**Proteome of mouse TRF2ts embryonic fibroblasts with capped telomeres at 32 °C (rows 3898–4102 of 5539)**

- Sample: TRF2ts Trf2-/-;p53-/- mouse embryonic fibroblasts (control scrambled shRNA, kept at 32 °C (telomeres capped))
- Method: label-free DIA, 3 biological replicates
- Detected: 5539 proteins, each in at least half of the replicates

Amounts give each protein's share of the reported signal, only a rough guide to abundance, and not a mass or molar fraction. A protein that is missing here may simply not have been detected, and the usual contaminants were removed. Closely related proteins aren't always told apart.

3898. Dtl – Denticleless protein homolog; 12 ppm
3899. Crot – Peroxisomal carnitine O-octanoyltransferase; 12 ppm
3900. Rragc – Ras-related GTP-binding protein C; 12 ppm
3901. Adprs – ADP-ribosylhydrolase ARH3; 12 ppm
3902. Gstcd – Glutathione S-transferase C-terminal domain-containing protein; 12 ppm
3903. Gcc1 – GRIP and coiled-coil domain-containing protein 1; 12 ppm
3904. Spns1 – Protein spinster homolog 1; 12 ppm
3905. Aim2 – Interferon-inducible protein AIM2; 12 ppm
3906. Hmgcr – 3-hydroxy-3-methylglutaryl-coenzyme A reductase; 12 ppm
3907. Bckdk – Branched-chain alpha-ketoacid dehydrogenase kinase; 12 ppm
3908. Uap1 – UDP-N-acetylhexosamine pyrophosphorylase; 12 ppm
3909. Snip1 – Smad nuclear-interacting protein 1; 12 ppm
3910. Zng1 – Zinc-regulated GTPase metalloprotein activator 1; 12 ppm
3911. Pdf – Peptide deformylase, mitochondrial; 12 ppm
3912. Elf2 – ETS-related transcription factor Elf-2; 12 ppm
3913. Ppfia2 – Liprin-alpha-2; 12 ppm
3914. Guf1 – Translation factor Guf1, mitochondrial; 12 ppm
3915. Q9CRC3 – UPF0235 protein C15orf40 homolog; 12 ppm
3916. Emg1 – Ribosomal RNA small subunit methyltransferase NEP1; 12 ppm
3917. Ppp4r3a – Serine/threonine-protein phosphatase 4 regulatory subunit 3A; 12 ppm
3918. Mcts1 – Malignant T-cell-amplified sequence 1; 12 ppm
3919. Irs1 – Insulin receptor substrate 1; 12 ppm
3920. Rab23 – Ras-related protein Rab-23; 12 ppm
3921. Rnpc3 – RNA-binding region-containing protein 3; 12 ppm
3922. Kif16b – Kinesin-like protein KIF16B; 12 ppm
3923. Tasor2 – Protein TASOR 2; 12 ppm
3924. Fut11 – GDP-fucose protein O-fucosyltransferase 4; 12 ppm
3925. Cebpb – CCAAT/enhancer-binding protein beta; 12 ppm
3926. Srpk2 – SRSF protein kinase 2; 12 ppm
3927. Ndufa9 – NADH dehydrogenase [ubiquinone] 1 alpha subcomplex subunit 9, mitochondrial; 12 ppm
3928. Cpox – Oxygen-dependent coproporphyrinogen-III oxidase, mitochondrial; 12 ppm
3929. Swi5 – DNA repair protein SWI5 homolog; 12 ppm
3930. Gkap1 – G kinase-anchoring protein 1; 12 ppm
3931. Lysmd2 – LysM and putative peptidoglycan-binding domain-containing protein 2; 12 ppm
3932. Bak1 – Bcl-2 homologous antagonist/killer; 12 ppm
3933. Jcad – Junctional cadherin 5-associated protein; 12 ppm
3934. Adam10 – Disintegrin and metalloproteinase domain-containing protein 10; 12 ppm
3935. Cul4a – Cullin-4A; 12 ppm
3936. Rnf146 – E3 ubiquitin-protein ligase RNF146; 12 ppm
3937. Rnd3 – Rho-related GTP-binding protein RhoE; 12 ppm
3938. Sde2 – Splicing regulator SDE2; 12 ppm
3939. Sema3c – Semaphorin-3C; 12 ppm
3940. Ints10 – Integrator complex subunit 10; 12 ppm
3941. Katnal1/Katna1 – Katanin p60 ATPase-containing subunit A-like 1; 12 ppm
3942. Zfand1 – AN1-type zinc finger protein 1; 12 ppm
3943. Zeb2 – Zinc finger E-box-binding homeobox 2; 12 ppm
3944. Sirt5 – NAD-dependent protein deacylase sirtuin-5, mitochondrial; 12 ppm
3945. Bloc1s5 – Biogenesis of lysosome-related organelles complex 1 subunit 5; 12 ppm
3946. Rabac1 – Prenylated Rab acceptor protein 1; 12 ppm
3947. Coro7 – Coronin-7; 12 ppm
3948. Eed – Polycomb protein EED; 12 ppm
3949. Tsc2 – Tuberin; 12 ppm
3950. Plekhh2 – Pleckstrin homology domain-containing family H member 2; 12 ppm
3951. Wdr4 – tRNA (guanine-N(7)-)-methyltransferase non-catalytic subunit WDR4; 12 ppm
3952. Aebp1 – Adipocyte enhancer-binding protein 1; 12 ppm
3953. Golga5 – Golgin subfamily A member 5; 12 ppm
3954. Ccdc32 – Coiled-coil domain-containing protein 32; 12 ppm
3955. Gmeb2 – Glucocorticoid modulatory element-binding protein 2; 12 ppm
3956. Mphosph8 – M-phase phosphoprotein 8; 12 ppm
3957. Slc38a4 – Sodium-coupled neutral amino acid transporter 4; 12 ppm
3958. Epn2 – Epsin-2; 12 ppm
3959. Snx30 – Sorting nexin-30; 12 ppm
3960. Ptges2 – Prostaglandin E synthase 2; 12 ppm
3961. Cog5 – Conserved oligomeric Golgi complex subunit 5; 12 ppm
3962. Ska1 – SKA complex subunit 1; 12 ppm
3963. Ecsit – Evolutionarily conserved signaling intermediate in Toll pathway, mitochondrial; 11 ppm
3964. Spdl1 – Protein Spindly; 11 ppm
3965. IntS13 – Integrator complex subunit 13; 11 ppm
3966. Cog1 – Conserved oligomeric Golgi complex subunit 1; 11 ppm
3967. Bud13 – BUD13 homolog; 11 ppm
3968. Mrpl16 – Large ribosomal subunit protein uL16m; 11 ppm
3969. Hspbap1 – HSPB1-associated protein 1; 11 ppm
3970. Xpnpep3 – Xaa-Pro aminopeptidase 3; 11 ppm
3971. Rcor2 – REST corepressor 2; 11 ppm
3972. Nfix – Nuclear factor 1 X-type; 11 ppm
3973. Fam91a1 – Protein FAM91A1; 11 ppm
3974. Adamts1 – A disintegrin and metalloproteinase with thrombospondin motifs 1; 11 ppm
3975. Sowahc – Ankyrin repeat domain-containing protein SOWAHC; 11 ppm
3976. Acbd5 – Acyl-CoA-binding domain-containing protein 5; 11 ppm
3977. Chek1 – Serine/threonine-protein kinase Chk1; 11 ppm
3978. Mospd2 – Motile sperm domain-containing protein 2; 11 ppm
3979. Ehmt1 – Histone-lysine N-methyltransferase EHMT1; 11 ppm
3980. Exo1 – Exonuclease 1; 11 ppm
3981. Dpy19l1 – Protein C-mannosyl-transferase DPY19L1; 11 ppm
3982. Ntpcr – Cancer-related nucleoside-triphosphatase homolog; 11 ppm
3983. Poglut1 – Protein O-glucosyltransferase 1; 11 ppm
3984. Smyd3 – Histone-lysine N-methyltransferase SMYD3; 11 ppm
3985. Inip – SOSS complex subunit C; 11 ppm
3986. Golph3 – Golgi phosphoprotein 3; 11 ppm
3987. Tm9sf4 – Transmembrane 9 superfamily member 4; 11 ppm
3988. Cenpc – Centromere protein C; 11 ppm
3989. Camkk1 – Calcium/calmodulin-dependent protein kinase kinase 1; 11 ppm
3990. Brat1 – Integrator complex assembly factor BRAT1; 11 ppm
3991. Tbc1d10b – TBC1 domain family member 10B; 11 ppm
3992. Yes1 – Tyrosine-protein kinase Yes; 11 ppm
3993. Rnpep – Aminopeptidase B; 11 ppm
3994. Gas1 – Growth arrest-specific protein 1; 11 ppm
3995. Tut1 – Speckle targeted PIP5K1A-regulated poly(A) polymerase; 11 ppm
3996. Rlig1 – RNA ligase 1; 11 ppm
3997. Tnpo3 – Transportin-3; 11 ppm
3998. Rnf214 – RING finger protein 214; 11 ppm
3999. Tbce – Tubulin-specific chaperone E; 11 ppm
4000. Gtf3a – Transcription factor IIIA; 11 ppm
4001. Snx16 – Sorting nexin-16; 11 ppm
4002. Syne2 – Nesprin-2; 11 ppm
4003. Pex19 – Peroxisomal biogenesis factor 19; 11 ppm
4004. Usp4 – Ubiquitin carboxyl-terminal hydrolase 4; 11 ppm
4005. Herc4 – Probable E3 ubiquitin-protein ligase HERC4; 11 ppm
4006. Ints4 – Integrator complex subunit 4; 11 ppm
4007. Ifi211 – Interferon-activable protein 211; 11 ppm
4008. Tm2d2 – TM2 domain-containing protein 2; 11 ppm
4009. Gabpb2 – GA-binding protein subunit beta-2; 11 ppm
4010. Fcsk – L-fucose kinase; 11 ppm
4011. Birc2 – Baculoviral IAP repeat-containing protein 2; 11 ppm
4012. Surf2 – Surfeit locus protein 2; 11 ppm
4013. Lancl1 – Glutathione S-transferase LANCL1; 11 ppm
4014. Map2k6 – Dual specificity mitogen-activated protein kinase kinase 6; 11 ppm
4015. Mrpl55 – Large ribosomal subunit protein mL55; 11 ppm
4016. Rbm45 – RNA-binding protein 45; 11 ppm
4017. Limd1 – LIM domain-containing protein 1; 11 ppm
4018. Araf – Serine/threonine-protein kinase A-Raf; 11 ppm
4019. Mtif3 – Translation initiation factor IF-3, mitochondrial; 11 ppm
4020. Heatr5a – HEAT repeat-containing protein 5A; 11 ppm
4021. Sdc4 – Syndecan-4; 11 ppm
4022. Smg6 – Telomerase-binding protein EST1A; 11 ppm
4023. Lrig1 – Leucine-rich repeats and immunoglobulin-like domains protein 1; 11 ppm
4024. Iah1 – Isoamyl acetate-hydrolyzing esterase 1 homolog; 11 ppm
4025. Fnbp1l – Formin-binding protein 1-like; 11 ppm
4026. Lrrc41 – Leucine-rich repeat-containing protein 41; 11 ppm
4027. Psmb3 – Proteasome subunit beta type-3; 11 ppm
4028. Commd5 – COMM domain-containing protein 5; 11 ppm
4029. Cask – Peripheral plasma membrane protein CASK; 11 ppm
4030. Q3UE31 – Uncharacterized protein KIAA0930 homolog; 11 ppm
4031. Epn1 – Epsin-1; 11 ppm
4032. Ptgfrn – Prostaglandin F2 receptor negative regulator; 11 ppm
4033. Gcdh – Glutaryl-CoA dehydrogenase, mitochondrial; 11 ppm
4034. Dync2li1 – Cytoplasmic dynein 2 light intermediate chain 1; 11 ppm
4035. Angptl2 – Angiopoietin-related protein 2; 11 ppm
4036. Trmt11 – tRNA (guanine(10)-N(2))-methyltransferase TRMT11; 11 ppm
4037. Riox1 – Ribosomal oxygenase 1; 11 ppm
4038. Sord – Sorbitol dehydrogenase; 11 ppm
4039. Acsl5 – Long-chain-fatty-acid--CoA ligase 5; 11 ppm
4040. Yaf2 – YY1-associated factor 2; 11 ppm
4041. Cdc42ep4 – Cdc42 effector protein 4; 11 ppm
4042. Hspa13 – Heat shock 70 kDa protein 13; 11 ppm
4043. Apmap – Adipocyte plasma membrane-associated protein; 11 ppm
4044. Cdk5rap3 – CDK5 regulatory subunit-associated protein 3; 11 ppm
4045. Atg3 – Ubiquitin-like-conjugating enzyme ATG3; 11 ppm
4046. Kiaa2013 – Uncharacterized protein KIAA2013; 11 ppm
4047. Reep4 – Receptor expression-enhancing protein 4; 11 ppm
4048. L2hgdh – L-2-hydroxyglutarate dehydrogenase, mitochondrial; 11 ppm
4049. Brca1 – Breast cancer type 1 susceptibility protein homolog; 11 ppm
4050. Sestd1 – SEC14 domain and spectrin repeat-containing protein 1; 11 ppm
4051. Ndel1 – Nuclear distribution protein nudE-like 1; 11 ppm
4052. Ankrd49 – Ankyrin repeat domain-containing protein 49; 11 ppm
4053. Crebbp – Histone lysine acetyltransferase CREBBP; 11 ppm
4054. Nbea – Neurobeachin; 11 ppm
4055. Ubfd1 – Ubiquitin domain-containing protein UBFD1; 11 ppm
4056. Mafg – Transcription factor MafG; 11 ppm
4057. Ubap1 – Ubiquitin-associated protein 1; 11 ppm
4058. Pten – Phosphatidylinositol 3,4,5-trisphosphate 3-phosphatase and dual-specificity protein phosphatase PTEN; 11 ppm
4059. Gap43 – Neuromodulin; 11 ppm
4060. Nt5dc3 – 5'-nucleotidase domain-containing protein 3; 11 ppm
4061. Arid4b – AT-rich interactive domain-containing protein 4B; 11 ppm
4062. Eml1 – Echinoderm microtubule-associated protein-like 1; 11 ppm
4063. Mms19 – MMS19 nucleotide excision repair protein homolog; 11 ppm
4064. Yipf3 – Protein YIPF3; 11 ppm
4065. Acyp1 – Acylphosphatase-1; 11 ppm
4066. Asrgl1 – Isoaspartyl peptidase/L-asparaginase; 11 ppm
4067. Naga – Alpha-N-acetylgalactosaminidase; 11 ppm
4068. Emb – Embigin; 11 ppm
4069. Hsd17b8 – (3R)-3-hydroxyacyl-CoA dehydrogenase; 11 ppm
4070. Slc25a10 – Mitochondrial dicarboxylate carrier; 11 ppm
4071. Samd1 – Sterile alpha motif domain-containing protein 1; 11 ppm
4072. Ypel5 – Protein yippee-like 5; 11 ppm
4073. Cog2 – Conserved oligomeric Golgi complex subunit 2; 11 ppm
4074. Otud5 – OTU domain-containing protein 5; 11 ppm
4075. Ivns1abp – Influenza virus NS1A-binding protein homolog; 11 ppm
4076. Spg21 – Maspardin; 11 ppm
4077. Ttf2 – Transcription termination factor 2; 11 ppm
4078. Arhgef17 – Rho guanine nucleotide exchange factor 17; 11 ppm
4079. Smg7 – Nonsense-mediated mRNA decay factor SMG7; 10 ppm
4080. Mtmr9 – Myotubularin-related protein 9; 10 ppm
4081. Rel – Proto-oncogene c-Rel; 10 ppm
4082. Cox20 – Cytochrome c oxidase assembly protein COX20, mitochondrial; 10 ppm
4083. Wdr37 – WD repeat-containing protein 37; 10 ppm
4084. Med13 – Mediator of RNA polymerase II transcription subunit 13; 10 ppm
4085. Mindy1 – Ubiquitin carboxyl-terminal hydrolase MINDY-1; 10 ppm
4086. Pop4 – Ribonuclease P protein subunit p29; 10 ppm
4087. Ripor1 – Rho family-interacting cell polarization regulator 1; 10 ppm
4088. Flywch1 – FLYWCH-type zinc finger-containing protein 1; 10 ppm
4089. Gpsm2 – G-protein-signaling modulator 2; 10 ppm
4090. Zmiz1 – Zinc finger MIZ domain-containing protein 1; 10 ppm
4091. Hpcal1 – Hippocalcin-like protein 1; 10 ppm
4092. Nabp2 – SOSS complex subunit B1; 10 ppm
4093. Lxn – Latexin; 10 ppm
4094. Sipa1l1 – Signal-induced proliferation-associated 1-like protein 1; 10 ppm
4095. Cbx8 – Chromobox protein homolog 8; 10 ppm
4096. Brd8 – Bromodomain-containing protein 8; 10 ppm
4097. Mcm3ap – Germinal-center associated nuclear protein; 10 ppm
4098. Sccpdh – Saccharopine dehydrogenase-like oxidoreductase; 10 ppm
4099. Man1a1 – Mannosyl-oligosaccharide 1,2-alpha-mannosidase IA; 10 ppm
4100. Arhgap22 – Rho GTPase-activating protein 22; 10 ppm
4101. Mark3 – MAP/microtubule affinity-regulating kinase 3; 10 ppm
4102. Sugp2 – SURP and G-patch domain-containing protein 2; 10 ppm